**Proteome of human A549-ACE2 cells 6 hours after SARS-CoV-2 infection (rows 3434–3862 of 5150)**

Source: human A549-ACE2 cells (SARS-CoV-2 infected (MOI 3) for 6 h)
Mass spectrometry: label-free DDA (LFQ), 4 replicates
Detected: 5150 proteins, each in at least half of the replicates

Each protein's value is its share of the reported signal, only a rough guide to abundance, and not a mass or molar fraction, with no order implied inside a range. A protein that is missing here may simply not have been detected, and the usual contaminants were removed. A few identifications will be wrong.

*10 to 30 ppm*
gene name	protein id	protein
ABHD12	Q8N2K0	Lysophosphatidylserine lipase ABHD12
ALDH1L2	Q3SY69	Mitochondrial 10-formyltetrahydrofolate dehydrogenase
APOL2	Q9BQE5	Apolipoprotein L2
FSAF1	Q8NDD1	40S small subunit processome assembly factor 1
LRWD1	Q9UFC0	Leucine-rich repeat and WD repeat-containing protein 1
MZT2B	Q6NZ67	Mitotic-spindle organizing protein 2B
NAV3	Q8IVL0	Neuron navigator 3
NDUFAF7	Q7L592	Protein arginine methyltransferase NDUFAF7, mitochondrial
PCF11	O94913	Pre-mRNA cleavage complex 2 protein Pcf11
PHF10	Q8WUB8	PHD finger protein 10
PI4KA	P42356	Phosphatidylinositol 4-kinase alpha
RABIF	P47224	Guanine nucleotide exchange factor MSS4
RBM5	P52756	RNA-binding protein 5
RWDD1	Q9H446	RWD domain-containing protein 1
TMED8	Q6PL24	Protein TMED8

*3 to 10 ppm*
gene	accession	description
ABT1	Q9ULW3	Activator of basal transcription 1
ACBD5	Q5T8D3	Acyl-CoA-binding domain-containing protein 5
ACBD6	Q9BR61	Acyl-CoA-binding domain-containing protein 6
ACSF3	Q4G176	Malonate--CoA ligase ACSF3, mitochondrial
ACTR1B	P42025	Beta-centractin
ACTR8	Q9H981	Actin-related protein 8
ADAM10	O14672	Disintegrin and metalloproteinase domain-containing protein 10
AKT1S1	Q96B36	Proline-rich AKT1 substrate 1
ALDH1A2	O94788	Retinal dehydrogenase 2
ALG13	Q9NP73	UDP-N-acetylglucosamine transferase subunit ALG13
ALG5	Q9Y673	Dolichyl-phosphate beta-glucosyltransferase
ALKBH2	Q6NS38	DNA oxidative demethylase ALKBH2
ANAPC5	Q9UJX4	Anaphase-promoting complex subunit 5
ANKRD28	O15084	Serine/threonine-protein phosphatase 6 regulatory ankyrin repeat subunit A
AP1S1	P61966	AP-1 complex subunit sigma-1A
APOBEC3C	Q9NRW3	DNA dC->dU-editing enzyme APOBEC-3C
ARFGAP3	Q9NP61	ADP-ribosylation factor GTPase-activating protein 3
ARFGEF1	Q9Y6D6	Brefeldin A-inhibited guanine nucleotide-exchange protein 1
ARHGAP35	Q9NRY4	Rho GTPase-activating protein 35
ARID4B	Q4LE39	AT-rich interactive domain-containing protein 4B
ARK2N	Q96B23	Protein ARK2N
ARMC1	Q9NVT9	Armadillo repeat-containing protein 1
AS3MT	Q9HBK9	Arsenite methyltransferase
ASB6	Q9NWX5	Ankyrin repeat and SOCS box protein 6
ATG16L1	Q676U5	Autophagy-related protein 16-1
ATP6AP2	O75787	Renin receptor
ATRIP	Q8WXE1	ATR-interacting protein
B3GLCT	Q6Y288	Beta-1,3-glucosyltransferase
BABAM1	Q9NWV8	BRISC and BRCA1-A complex member 1
BAG5	Q9UL15	BAG family molecular chaperone regulator 5
BCKDK	O14874	Branched-chain alpha-ketoacid dehydrogenase kinase
BCR	P11274	Breakpoint cluster region protein
BDH2	Q9BUT1	Dehydrogenase/reductase SDR family member 6
BET1	O15155	BET1 homolog
BIN1	O00499	Myc box-dependent-interacting protein 1
BOLA1	Q9Y3E2	BolA-like protein 1
BPHL	Q86WA6	Serine hydrolase BPHL
BSDC1	Q9NW68	BSD domain-containing protein 1
BUB1B	O60566	Mitotic checkpoint serine/threonine-protein kinase BUB1 beta
C11orf54	Q9H0W9	Ester hydrolase C11orf54
C2orf49	Q9BVC5	Ashwin
C5orf22	Q49AR2	UPF0489 protein C5orf22
CAP2	P40123	Adenylyl cyclase-associated protein 2
CAPG	P40121	Macrophage-capping protein
CARS2	Q9HA77	Probable cysteine--tRNA ligase, mitochondrial
CASC3	O15234	Protein CASC3
CASP6	P55212	Caspase-6
CASP7	P55210	Caspase-7
CBX8	Q9HC52	Chromobox protein homolog 8
CCDC134	Q9H6E4	Coiled-coil domain-containing protein 134
CCDC25	Q86WR0	Coiled-coil domain-containing protein 25
CCDC32	Q9BV29	Coiled-coil domain-containing protein 32
CCDC50	Q8IVM0	Coiled-coil domain-containing protein 50
CCDC85C	A6NKD9	Coiled-coil domain-containing protein 85C
CCZ1/CCZ1B	P86791	Vacuolar fusion protein CCZ1 homolog
CD47	Q08722	Leukocyte surface antigen CD47
CD9	P21926	CD9 antigen
CDC42BPB	Q9Y5S2	Serine/threonine-protein kinase MRCK beta
CDC42EP1	Q00587	Cdc42 effector protein 1
CDC42EP4	Q9H3Q1	Cdc42 effector protein 4
CDCA8	Q53HL2	Borealin
CDK13	Q14004	Cyclin-dependent kinase 13
CDK7	P50613	Cyclin-dependent kinase 7
CDKN2AIP	Q9NXV6	CDKN2A-interacting protein
CDS2	O95674	Phosphatidate cytidylyltransferase 2
CENPH	Q9H3R5	Centromere protein H
CEP131	Q9UPN4	Centrosomal protein of 131 kDa
CEP97	Q8IW35	Centrosomal protein of 97 kDa
CHAC2	Q8WUX2	Glutathione-specific gamma-glutamylcyclotransferase 2
CHCHD2/CHCHD2P9	Q9Y6H1	Coiled-coil-helix-coiled-coil-helix domain-containing protein 2
CHID1	Q9BWS9	Chitinase domain-containing protein 1
CHMP6	Q96FZ7	Charged multivesicular body protein 6
CHMP7	Q8WUX9	Charged multivesicular body protein 7
CHUK	O15111	Inhibitor of nuclear factor kappa-B kinase subunit alpha
CHURC1	Q8WUH1	Protein Churchill
CIZ1	Q9ULV3	Cip1-interacting zinc finger protein
CLTCL1	P53675	Clathrin heavy chain 2
CNOT10	Q9H9A5	CCR4-NOT transcription complex subunit 10
COG4	Q9H9E3	Conserved oligomeric Golgi complex subunit 4
COL17A1	Q9UMD9	Collagen alpha-1(XVII) chain
COMMD1	Q8N668	COMM domain-containing protein 1
COMMD8	Q9NX08	COMM domain-containing protein 8
COQ6	Q9Y2Z9	Ubiquinone biosynthesis monooxygenase COQ6, mitochondrial
COX20	Q5RI15	Cytochrome c oxidase assembly protein COX20, mitochondrial
COX8A	P10176	Cytochrome c oxidase subunit 8A, mitochondrial
CRLF3	Q8IUI8	Cytokine receptor-like factor 3
CUL4A	Q13619	Cullin-4A
CWC22	Q9HCG8	Pre-mRNA-splicing factor CWC22 homolog
CXorf38	Q8TB03	Uncharacterized protein CXorf38
DACH1	Q9UI36	Dachshund homolog 1
DAGLB	Q8NCG7	Diacylglycerol lipase-beta
DAP	P51397	Death-associated protein 1
DAXX	Q9UER7	Death domain-associated protein 6
DCAF16	Q9NXF7	DDB1- and CUL4-associated factor 16
DCTN6	O00399	Dynactin subunit 6
DDX28	Q9NUL7	Probable ATP-dependent RNA helicase DDX28
DDX31	Q9H8H2	ATP-dependent DNA helicase DDX31
DENND2C	Q68D51	DENN domain-containing protein 2C
DGCR8	Q8WYQ5	Microprocessor complex subunit DGCR8
DHRS7B	Q6IAN0	Dehydrogenase/reductase SDR family member 7B
DHX33	Q9H6R0	ATP-dependent RNA helicase DHX33
DIP2B	Q9P265	Disco-interacting protein 2 homolog B
DMAC1	Q96GE9	Distal membrane-arm assembly complex protein 1
DNAJC1	Q96KC8	DnaJ homolog subfamily C member 1
DNAJC21	Q5F1R6	DnaJ homolog subfamily C member 21
DNASE2	O00115	Deoxyribonuclease-2-alpha
DPCD	Q9BVM2	Protein DPCD
ECSIT	Q9BQ95	Evolutionarily conserved signaling intermediate in Toll pathway, mitochondrial
EI24	O14681	Etoposide-induced protein 2.4 homolog
ELMOD2	Q8IZ81	ELMO domain-containing protein 2
EMC4	Q5J8M3	ER membrane protein complex subunit 4
EPB41L1	Q9H4G0	Band 4.1-like protein 1
EPN1	Q9Y6I3	Epsin-1
EPS8L2	Q9H6S3	Epidermal growth factor receptor kinase substrate 8-like protein 2
ERBIN	Q96RT1	Erbin
ERMP1	Q7Z2K6	Endoplasmic reticulum metallopeptidase 1
ESS2	Q96DF8	Splicing factor ESS-2 homolog
ETFDH	Q16134	Electron transfer flavoprotein-ubiquinone oxidoreductase, mitochondrial
EXOC6	Q8TAG9	Exocyst complex component 6
EYA3	Q99504	Protein phosphatase EYA3
FADS1	O60427	Acyl-CoA (8-3)-desaturase
FAM118B	Q9BPY3	Protein FAM118B
FASTKD5	Q7L8L6	FAST kinase domain-containing protein 5, mitochondrial
FBXO7	Q9Y3I1	F-box only protein 7
FIBP	O43427	Acidic fibroblast growth factor intracellular-binding protein
FNBP4	Q8N3X1	Formin-binding protein 4
FNDC3A	Q9Y2H6	Fibronectin type-III domain-containing protein 3A
FOXC1	Q12948	Forkhead box protein C1
FRG1	Q14331	Protein FRG1
GABPB1	Q06547	GA-binding protein subunit beta-1
GAK	O14976	Cyclin-G-associated kinase
GALM	Q96C23	Galactose mutarotase
GALNT1	Q10472	Polypeptide N-acetylgalactosaminyltransferase 1
GALNT7	Q86SF2	N-acetylgalactosaminyltransferase 7
GAMT	Q14353	Guanidinoacetate N-methyltransferase
GDAP1	Q8TB36	Ganglioside-induced differentiation-associated protein 1
GGA3	Q9NZ52	ADP-ribosylation factor-binding protein GGA3
GLE1	Q53GS7	mRNA export factor GLE1
GNPAT	O15228	Dihydroxyacetone phosphate acyltransferase
GPATCH8	Q9UKJ3	G patch domain-containing protein 8
GPRASP2	Q96D09	G-protein coupled receptor-associated sorting protein 2
GRK2	P25098	Beta-adrenergic receptor kinase 1
GSTZ1	O43708	Maleylacetoacetate isomerase
GTF2A2	P52657	Transcription initiation factor IIA subunit 2
GTF2E1	P29083	General transcription factor IIE subunit 1
HARS2	P49590	Histidine--tRNA ligase, mitochondrial
HAUS3	Q68CZ6	HAUS augmin-like complex subunit 3
HAUS4	Q9H6D7	HAUS augmin-like complex subunit 4
HAUS7	Q99871	HAUS augmin-like complex subunit 7
HAUS8	Q9BT25	HAUS augmin-like complex subunit 8
HDHD3	Q9BSH5	Haloacid dehalogenase-like hydrolase domain-containing protein 3
HERC2	O95714	E3 ubiquitin-protein ligase HERC2
HIF1AN	Q9NWT6	Hypoxia-inducible factor 1-alpha inhibitor
HIKESHI	Q53FT3	Protein Hikeshi
HIP1	O00291	Huntingtin-interacting protein 1
HLA-C	P10321	HLA class I histocompatibility antigen, C alpha chain
HMCES	Q96FZ2	Abasic site processing protein HMCES
HMG20A	Q9NP66	High mobility group protein 20A
HMGA2	P52926	High mobility group protein HMGI-C
HPGD	P15428	15-hydroxyprostaglandin dehydrogenase [NAD(+)]
HSDL1	Q3SXM5	Inactive hydroxysteroid dehydrogenase-like protein 1
HSPA13	P48723	Heat shock 70 kDa protein 13
IFT74	Q96LB3	Intraflagellar transport protein 74 homolog
IL18	Q14116	Interleukin-18
INTS1	Q8N201	Integrator complex subunit 1
INTS5	Q6P9B9	Integrator complex subunit 5
ISCU	Q9H1K1	Iron-sulfur cluster assembly enzyme ISCU
ISOC2	Q96AB3	Isochorismatase domain-containing protein 2
ITGAV	P06756	Integrin alpha-V
ITPK1	Q13572	Inositol-tetrakisphosphate 1-kinase
ITSN1	Q15811	Intersectin-1
KCMF1	Q9P0J7	E3 ubiquitin-protein ligase KCMF1
KIAA1671	Q9BY89	Uncharacterized protein KIAA1671
KIDINS220	Q9ULH0	Kinase D-interacting substrate of 220 kDa
KIF20A	O95235	Kinesin-like protein KIF20A
KIF21A	Q7Z4S6	Kinesin-like protein KIF21A
KIF3A	Q9Y496	Kinesin-like protein KIF3A
KLHDC4	Q8TBB5	Kelch domain-containing protein 4
KMT2A	Q03164	Histone-lysine N-methyltransferase 2A
KRTCAP2	Q8N6L1	Dolichyl-diphosphooligosaccharide--protein glycosyltransferase subunit KCP2
L2HGDH	Q9H9P8	L-2-hydroxyglutarate dehydrogenase, mitochondrial
LAMB1	P07942	Laminin subunit beta-1
LAMC1	P11047	Laminin subunit gamma-1
LAMTOR3	Q9UHA4	Ragulator complex protein LAMTOR3
LGALSL	Q3ZCW2	Galectin-related protein
LIMD1	Q9UGP4	LIM domain-containing protein 1
LIPA	P38571	Lysosomal acid lipase/cholesteryl ester hydrolase
LLGL1	Q15334	Lethal(2) giant larvae protein homolog 1
LMCD1	Q9NZU5	LIM and cysteine-rich domains protein 1
LPCAT3	Q6P1A2	Lysophospholipid acyltransferase 5
LRSAM1	Q6UWE0	E3 ubiquitin-protein ligase LRSAM1
LSS	P48449	Lanosterol synthase
LYPLAL1	Q5VWZ2	Lysophospholipase-like protein 1
LYRM4	Q9HD34	LYR motif-containing protein 4
MALSU1	Q96EH3	Mitochondrial assembly of ribosomal large subunit protein 1
MAP3K7	O43318	Mitogen-activated protein kinase kinase kinase 7
MAP7D1	Q3KQU3	MAP7 domain-containing protein 1
MEAF6	Q9HAF1	Chromatin modification-related protein MEAF6
MECR	Q9BV79	Enoyl-[acyl-carrier-protein] reductase, mitochondrial
MED18	Q9BUE0	Mediator of RNA polymerase II transcription subunit 18
MED20	Q9H944	Mediator of RNA polymerase II transcription subunit 20
MED23	Q9ULK4	Mediator of RNA polymerase II transcription subunit 23
MED27	Q6P2C8	Mediator of RNA polymerase II transcription subunit 27
MED29	Q9NX70	Mediator of RNA polymerase II transcription subunit 29
MED4	Q9NPJ6	Mediator of RNA polymerase II transcription subunit 4
MED8	Q96G25	Mediator of RNA polymerase II transcription subunit 8
METTL16	Q86W50	RNA N(6)-adenosine-methyltransferase METTL16
METTL2B/METTL2A	Q6P1Q9	tRNA N(3)-cytidine methyltransferase METTL2B
MFF	Q9GZY8	Mitochondrial fission factor
MFN2	O95140	Mitofusin-2
MGST2	Q99735	Microsomal glutathione S-transferase 2
MICALL1	Q8N3F8	MICAL-like protein 1
MICOS10	Q5TGZ0	MICOS complex subunit MIC10
MID1IP1	Q9NPA3	Mid1-interacting protein 1
MIER1	Q8N108	Mesoderm induction early response protein 1
MIF4GD	A9UHW6	MIF4G domain-containing protein
MLF2	Q15773	Myeloid leukemia factor 2
MLYCD	O95822	Malonyl-CoA decarboxylase, mitochondrial
MPC2	O95563	Mitochondrial pyruvate carrier 2
MRPL20	Q9BYC9	Large ribosomal subunit protein bL20m
MRPL27	Q9P0M9	Large ribosomal subunit protein bL27m
MRPL34	Q9BQ48	Large ribosomal subunit protein bL34m
MRPL41	Q8IXM3	Large ribosomal subunit protein mL41
MTCH1	Q9NZJ7	Mitochondrial carrier homolog 1
MTHFS	P49914	5-formyltetrahydrofolate cyclo-ligase
MTIF2	P46199	Translation initiation factor IF-2, mitochondrial
MTMR1	Q13613	Phosphatidylinositol-3-phosphate phosphatase MTMR1
MTRR	Q9UBK8	Methionine synthase reductase
MVK	Q03426	Mevalonate kinase
MYH13	Q9UKX3	Myosin-13
MYLK	Q15746	Myosin light chain kinase, smooth muscle
MZT1	Q08AG7	Mitotic-spindle organizing protein 1
NAA20	P61599	N-alpha-acetyltransferase 20
NAA30	Q147X3	N-alpha-acetyltransferase 30
NAA38	Q9BRA0	N-alpha-acetyltransferase 38, NatC auxiliary subunit
NABP2	Q9BQ15	SOSS complex subunit B1
NADK2	Q4G0N4	NAD kinase 2, mitochondrial
NBEA	Q8NFP9	Neurobeachin
NCAPH2	Q6IBW4	Condensin-2 complex subunit H2
NCBP2	P52298	Nuclear cap-binding protein subunit 2
NCEH1	Q6PIU2	Neutral cholesterol ester hydrolase 1
NCK1	P16333	SH2/SH3 adapter protein NCK1
NCS1	P62166	Neuronal calcium sensor 1
NDC1	Q9BTX1	Nucleoporin NDC1
NDC80	O14777	Kinetochore protein NDC80 homolog
NDST1	P52848	Bifunctional heparan sulfate N-deacetylase/N-sulfotransferase 1
NDUFAF1	Q9Y375	Complex I intermediate-associated protein 30, mitochondrial
NDUFB1	O75438	NADH dehydrogenase [ubiquinone] 1 beta subcomplex subunit 1
NDUFB5	O43674	NADH dehydrogenase [ubiquinone] 1 beta subcomplex subunit 5, mitochondrial
NDUFB7	P17568	NADH dehydrogenase [ubiquinone] 1 beta subcomplex subunit 7
NDUFC1	O43677	NADH dehydrogenase [ubiquinone] 1 subunit C1, mitochondrial
NFKB1	P19838	Nuclear factor NF-kappa-B p105 subunit
NFKBIB	Q15653	NF-kappa-B inhibitor beta
NFYA	P23511	Nuclear transcription factor Y subunit alpha
NME3	Q13232	Nucleoside diphosphate kinase 3
NME7	Q9Y5B8	Nucleoside diphosphate kinase homolog 7
NNMT	P40261	Nicotinamide N-methyltransferase
NOL8	Q76FK4	Nucleolar protein 8
NOPCHAP1	Q8N5I9	NOP protein chaperone 1
NR2C2AP	Q86WQ0	Nuclear receptor 2C2-associated protein
NRBP1	Q9UHY1	Nuclear receptor-binding protein
NSD2	O96028	Histone-lysine N-methyltransferase NSD2
NSMCE1	Q8WV22	Non-structural maintenance of chromosomes element 1 homolog
NSMCE2	Q96MF7	E3 SUMO-protein ligase NSE2
NSMCE3	Q96MG7	Non-structural maintenance of chromosomes element 3 homolog
NSUN5	Q96P11	28S rRNA (cytosine-C(5))-methyltransferase
NUDT3	O95989	Diphosphoinositol polyphosphate phosphohydrolase 1
NUMB	P49757	Protein numb homolog
NUSAP1	Q9BXS6	Nucleolar and spindle-associated protein 1
OBSL1	O75147	Obscurin-like protein 1
ODR4	Q5SWX8	Protein odr-4 homolog
OTUD5	Q96G74	OTU domain-containing protein 5
OTULIN	Q96BN8	Ubiquitin thioesterase otulin
OVCA2	Q8WZ82	Esterase OVCA2
PACSIN3	Q9UKS6	Protein kinase C and casein kinase substrate in neurons protein 3
PAGR1	Q9BTK6	PAXIP1-associated glutamate-rich protein 1
PARG	Q86W56	Poly(ADP-ribose) glycohydrolase
PAXX	Q9BUH6	Protein PAXX
PCLAF	Q15004	PCNA-associated factor
PCNT	O95613	Pericentrin
PCYT2	Q99447	Ethanolamine-phosphate cytidylyltransferase
PDCD2	Q16342	Programmed cell death protein 2
PDE5A	O76074	cGMP-specific 3',5'-cyclic phosphodiesterase
PDE6D	O43924	Retinal rod rhodopsin-sensitive cGMP 3',5'-cyclic phosphodiesterase subunit delta
PDRG1	Q9NUG6	p53 and DNA damage-regulated protein 1
PEX5	P50542	Peroxisomal targeting signal 1 receptor
PFKFB3	Q16875	6-phosphofructo-2-kinase/fructose-2,6-bisphosphatase 3
PHACTR4	Q8IZ21	Phosphatase and actin regulator 4
PHKA1	P46020	Phosphorylase b kinase regulatory subunit alpha, skeletal muscle isoform
PHKG2	P15735	Phosphorylase b kinase gamma catalytic chain, liver/testis isoform
PI4K2A	Q9BTU6	Phosphatidylinositol 4-kinase type 2-alpha
PIGK	Q92643	GPI-anchor transamidase
PIGT	Q969N2	GPI-anchor transamidase component PIGT
PIP4K2A	P48426	Phosphatidylinositol 5-phosphate 4-kinase type-2 alpha
PNKD	Q8N490	Probable thioesterase PNKD
PNKP	Q96T60	Bifunctional polynucleotide phosphatase/kinase
PODXL	O00592	Podocalyxin
POLR2K	P53803	DNA-directed RNA polymerases I, II, and III subunit RPABC4
POLR2M	Q6EEV4	DNA-directed RNA polymerase II subunit GRINL1A, isoforms 4/5
POLR3G	O15318	DNA-directed RNA polymerase III subunit RPC7
POM121	Q96HA1	Nuclear envelope pore membrane protein POM 121
POMP	Q9Y244	Proteasome maturation protein
PPM1A	P35813	Protein phosphatase 1A
PPP1R9B	Q96SB3	Neurabin-2
PPP2R5C	Q13362	Serine/threonine-protein phosphatase 2A 56 kDa regulatory subunit gamma isoform
PRAF2	O60831	PRA1 family protein 2
PRKCD	Q05655	Protein kinase C delta type
PRKRIP1	Q9H875	PRKR-interacting protein 1
PRORP	O15091	Mitochondrial ribonuclease P catalytic subunit
PRPF18	Q99633	Pre-mRNA-splicing factor 18
PRRC2B	Q5JSZ5	Protein PRRC2B
PSMD5	Q16401	26S proteasome non-ATPase regulatory subunit 5
PSMG2	Q969U7	Proteasome assembly chaperone 2
PTBP2	Q9UKA9	Polypyrimidine tract-binding protein 2
PTPRF	P10586	Receptor-type tyrosine-protein phosphatase F
PUM2	Q8TB72	Pumilio homolog 2
PXN	P49023	Paxillin
QRSL1	Q9H0R6	Glutamyl-tRNA(Gln) amidotransferase subunit A, mitochondrial
QSOX2	Q6ZRP7	Sulfhydryl oxidase 2
RAB34	Q9BZG1	Ras-related protein Rab-34
RABL3	Q5HYI8	Rab-like protein 3
RANGRF	Q9HD47	Ran guanine nucleotide release factor
RAVER2	Q9HCJ3	Ribonucleoprotein PTB-binding 2
RCC1L	Q96I51	RCC1-like G exchanging factor-like protein
RDH14	Q9HBH5	Retinol dehydrogenase 14
REEP4	Q9H6H4	Receptor expression-enhancing protein 4
RELCH	Q9P260	RAB11-binding protein RELCH
RGS10	O43665	Regulator of G-protein signaling 10
RIPK1	Q13546	Receptor-interacting serine/threonine-protein kinase 1
RNF113A	O15541	E3 ubiquitin-protein ligase RNF113A
RPIA	P49247	Ribose-5-phosphate isomerase
RPS6KA1	Q15418	Ribosomal protein S6 kinase alpha-1
RPTOR	Q8N122	Regulatory-associated protein of mTOR
RRAGA/RRAGB	Q7L523	Ras-related GTP-binding protein A
RRAGC/RRAGD	Q9HB90	Ras-related GTP-binding protein C
RSRC2	Q7L4I2	Arginine/serine-rich coiled-coil protein 2
RTN4RL2	Q86UN3	Reticulon-4 receptor-like 2
RWDD4	Q6NW29	RWD domain-containing protein 4
SATB2	Q9UPW6	DNA-binding protein SATB2
SCAMP4	Q969E2	Secretory carrier-associated membrane protein 4
SEPHS2	Q99611	Selenide, water dikinase 2
SGTB	Q96EQ0	Small glutamine-rich tetratricopeptide repeat-containing protein beta
SIRT1	Q96EB6	NAD-dependent protein deacetylase sirtuin-1
SLAIN1	Q8ND83	SLAIN motif-containing protein 1
SLC30A1	Q9Y6M5	Proton-coupled zinc antiporter SLC30A1
SLC6A15	Q9H2J7	Sodium-dependent neutral amino acid transporter B(0)AT2
SMC5	Q8IY18	Structural maintenance of chromosomes protein 5
SNRNP27	Q8WVK2	U4/U6.U5 small nuclear ribonucleoprotein 27 kDa protein
SNX18	Q96RF0	Sorting nexin-18
SNX4	O95219	Sorting nexin-4
SPATS2L	Q9NUQ6	SPATS2-like protein
SPOUT1	Q5T280	28S rRNA (uridine-N(3))-methyltransferase
SQLE	Q14534	Squalene monooxygenase
SRCAP	Q6ZRS2	Helicase SRCAP
SRGAP2	O75044	SLIT-ROBO Rho GTPase-activating protein 2
SRPK2	P78362	SRSF protein kinase 2
SRXN1	Q9BYN0	Sulfiredoxin-1
SS18	Q15532	Protein SSXT
STK10	O94804	Serine/threonine-protein kinase 10
STK39	Q9UEW8	STE20/SPS1-related proline-alanine-rich protein kinase
STOM	P27105	Stomatin
STXBP1	P61764	Syntaxin-binding protein 1
STXBP2	Q15833	Syntaxin-binding protein 2
SULT1A4/SULT1A3/SULT1A1	P0DMN0	Sulfotransferase 1A4
SZRD1	Q7Z422	SUZ RNA-binding domain-containing
TAF10	Q12962	Transcription initiation factor TFIID subunit 10
TAF9B	Q9HBM6	Transcription initiation factor TFIID subunit 9B
TAMM41	Q96BW9	Phosphatidate cytidylyltransferase, mitochondrial
TAX1BP3	O14907	Tax1-binding protein 3
TDRKH	Q9Y2W6	Tudor and KH domain-containing protein
TEX264	Q9Y6I9	Testis-expressed protein 264
THOC7	Q6I9Y2	THO complex subunit 7
TM9SF4	Q92544	Transmembrane 9 superfamily member 4
TMED3	Q9Y3Q3	Transmembrane emp24 domain-containing protein 3
TMEM11	P17152	Transmembrane protein 11, mitochondrial
TMEM126A	Q9H061	Transmembrane protein 126A
TMEM201	Q5SNT2	Transmembrane protein 201
TMEM258	P61165	Dolichyl-diphosphooligosaccharide--protein glycosyltransferase subunit TMEM258
TMEM41B	Q5BJD5	Transmembrane protein 41B
TMEM65	Q6PI78	Transmembrane protein 65
TMEM97	Q5BJF2	Sigma intracellular receptor 2
TMTC3	Q6ZXV5	Protein O-mannosyl-transferase TMTC3
TOM1L1	O75674	TOM1-like protein 1
TOR1B	O14657	Torsin-1B
TPD52L1	Q16890	Tumor protein D53
TRAPPC4	Q9Y296	Trafficking protein particle complex subunit 4
TRIAP1	O43715	TP53-regulated inhibitor of apoptosis 1
TRMT2A	Q8IZ69	tRNA (uracil-5-)-methyltransferase homolog A
TRPM3	Q9HCF6	Transient receptor potential cation channel subfamily M member 3
TSEN34	Q9BSV6	tRNA-splicing endonuclease subunit Sen34
TSPYL1	Q9H0U9	Testis-specific Y-encoded-like protein 1
TSSC4	Q9Y5U2	U5 small nuclear ribonucleoprotein TSSC4
TTC19	Q6DKK2	Tetratricopeptide repeat protein 19, mitochondrial
TTC5	Q8N0Z6	Tetratricopeptide repeat protein 5
TTI1	O43156	TELO2-interacting protein 1 homolog
TXNRD2	Q9NNW7	Thioredoxin reductase 2, mitochondrial
UACA	Q9BZF9	Uveal autoantigen with coiled-coil domains and ankyrin repeats
UBXN4	Q92575	UBX domain-containing protein 4
UBXN6	Q9BZV1	UBX domain-containing protein 6
UNG	P13051	Uracil-DNA glycosylase
URI1	O94763	Unconventional prefoldin RPB5 interactor 1
USP36	Q9P275	Ubiquitin carboxyl-terminal hydrolase 36
VPS16	Q9H269	Vacuolar protein sorting-associated protein 16 homolog
VPS51	Q9UID3	Vacuolar protein sorting-associated protein 51 homolog
WASH6P	Q9NQA3	WAS protein family homolog 6
WDR73	Q6P4I2	Integrator complex assembly factor WDR73
XIAP	P98170	E3 ubiquitin-protein ligase XIAP
XPO4	Q9C0E2	Exportin-4
YIPF3	Q9GZM5	Protein YIPF3
ZBTB10	Q96DT7	Zinc finger and BTB domain-containing protein 10
ZCCHC3	Q9NUD5	Zinc finger CCHC domain-containing protein 3
ZMYM4	Q5VZL5	Zinc finger MYM-type protein 4
ZNF281	Q9Y2X9	Zinc finger protein 281
ZNG1B	Q8IUF1	Zinc-regulated GTPase metalloprotein activator 1B